Homo sapiens tRNA-dihydrouridine(20a/20b) synthase [NAD(P)+]-like (DUS4L)

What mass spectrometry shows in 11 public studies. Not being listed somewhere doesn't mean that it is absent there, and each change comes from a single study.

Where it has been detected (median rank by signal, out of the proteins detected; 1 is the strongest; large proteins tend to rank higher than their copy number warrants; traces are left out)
OE19 cells  #1300 of 3200 (1 study)
iPSC-derived cardiomyocytes  #3900 of 6000 (1 study)
RC-K8 cells  #5200 of 7800 (1 study)
SW480 cells  #5800 of 8500 (1 study)

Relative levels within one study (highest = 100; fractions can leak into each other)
SK-BR-3 cells 100, HCC1569 cells 71, LCC2 cells 70, MCF7 cells 69, down to HCC1187 cells 50
MOLT-14 cells 100, MN-60 cells 80, A3 cells 79, ALL-PO cells 75, down to CCRF-CEM cells 25

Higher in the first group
chronic BRAF-inhibitor resistant vs parental, both DMSO-treated [human K029A melanoma cells]: 1.7× (n=3)
imatinib-resistant ImR vs parental K562, both drug-free [human K562 chronic myeloid leukemia cells and their imatinib-resistant derivative ImR]: 1.8× (n=4)

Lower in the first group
riboflavin-deficient vs 1 µM riboflavin medium, 144 h [human A375 melanoma cells]: quantified only in riboflavin 144 h (n=5)
CDS2 knockout vs control sgRNA [human K562 leukemia cells]: 2.4× (n=4)

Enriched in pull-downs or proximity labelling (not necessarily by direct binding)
EMC1-myc (Bpa variants) pull-down vs empty vector control [anti-myc pull-downs from human HEK293T cells]: 3.5× (n=4)